## Uba1y (Ubiquitin-like modifier-activating enzyme 1 Y), Mus musculus

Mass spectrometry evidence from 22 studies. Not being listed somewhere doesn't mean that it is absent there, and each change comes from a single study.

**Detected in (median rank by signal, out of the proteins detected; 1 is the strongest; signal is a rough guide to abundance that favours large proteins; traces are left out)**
  spermatocytes [rank 47 of 7000 (1 study)]
  spermatogonia [rank 290 of 5900 (2 studies, 110 to 470)]
  Th17 cells [rank 250 of 3100 (1 study)]
  colon (Mus musculus with Citrobacter rodentium) [rank 560 of 4700 (1 study)]
  round spermatids [rank 660 of 6100 (2 studies, 310 to 1000)]
  testis [rank 910 of 5900 (7 studies, 530 to 2000)]
  granulosa cells [rank 690 of 3200 (1 study)]
  tendon [rank 860 of 2300 (1 study)]
  cortical GFP-negative cells [rank 1500 of 4700 (1 study)]

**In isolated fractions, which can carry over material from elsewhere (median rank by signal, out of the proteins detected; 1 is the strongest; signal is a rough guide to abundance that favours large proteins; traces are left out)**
  cultured cancer cell lines, extracellular vesicles [rank 310 of 1400 (1 study)]
  bone marrow, cytoplasm [rank 1100 of 8000 (1 study)]
  brown adipose tissue, mitochondria [rank 1100 of 4300 (1 study)]

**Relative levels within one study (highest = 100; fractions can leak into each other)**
  fractions of neural stem cells: cytosol 100, whole 46, nucleus 17
  fractions of 4T1 cells: blebbisomes 100

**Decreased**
  72 h of epiblast-like cell induction vs untreated — mouse embryonic stem cells (E14TG2a) differentiated towards epiblast-like cells — 2-fold (n=4)
  serum/LIF steady state vs 2iL ground state — mouse E14Tg2a embryonic stem cells — quantified only in 2iL ground state (n=3)
  2iL to serum/LIF for 3 days vs 2iL — mouse E14Tg2a embryonic stem cells — 1.9-fold (n=3)

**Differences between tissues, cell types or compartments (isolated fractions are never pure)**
  nucleus vs whole cell input — mouse neural stem cells — 2.7-fold lower (n=4)
  nucleus vs cytosol — mouse neural stem cells — 6-fold lower (n=4)